**Protein SLOW GREEN 1, chloroplastic (LOC107948871), Gossypium hirsutum [A0A1U8NJK3]**

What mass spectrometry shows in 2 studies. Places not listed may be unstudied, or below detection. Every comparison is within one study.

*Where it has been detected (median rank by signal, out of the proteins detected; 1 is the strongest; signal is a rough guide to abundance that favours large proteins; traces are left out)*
pollen, binucleate microspore stage  #270 of 4500 (1 study)
pollen, tetrad stage  #440 of 4400 (1 study)
pollen  #220 of 810 (1 study)
leaf  #560 of 3000 (1 study)
pollen, uninucleate microspore stage  #770 of 4400 (1 study)
anther  #1000 of 3100 (1 study)